Title: At3g59650 (Large ribosomal subunit protein mL43) in Arabidopsis thaliana [AT3G59650]

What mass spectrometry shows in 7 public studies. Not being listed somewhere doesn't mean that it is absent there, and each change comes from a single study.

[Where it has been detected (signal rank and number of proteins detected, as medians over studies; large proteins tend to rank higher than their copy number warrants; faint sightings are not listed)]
* root [rank 3000 of 6600 (3 studies, 2800 to 5000)]
* whole plant [rank 3500 of 8400 (2 studies, 3000 to 4000)]

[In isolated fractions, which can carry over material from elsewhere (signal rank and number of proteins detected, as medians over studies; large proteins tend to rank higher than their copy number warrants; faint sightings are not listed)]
* seed, monosomes [rank 1600 of 6300 (1 study)]

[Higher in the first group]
* seeds of Arabidopsis thaliana accession Col-0 | imbibed (48 h) vs after-ripened seeds, monosomal fraction | 4.8-fold (n=3)

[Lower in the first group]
* seeds of Arabidopsis thaliana accession Cvi-0 vs seeds of Arabidopsis thaliana accession Col-0 | Cvi-0 vs Col-0, imbibed seeds, monosomal fraction | 9.7-fold (n=3)
* Arabidopsis thaliana Col-0 plants | nitrogen starvation vs control with nitrogen | 2.5-fold (n=4)
* Arabidopsis thaliana plants | nitrogen starvation vs control with nitrogen, in atg5 knockout | 4.2-fold (n=4)

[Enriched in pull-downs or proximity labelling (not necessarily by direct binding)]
* anti-HA pull-downs from mitochondria purified from Arabidopsis thaliana | mtIF3-HA pull-down vs wild-type control pull-down | 5.9-fold (n=2)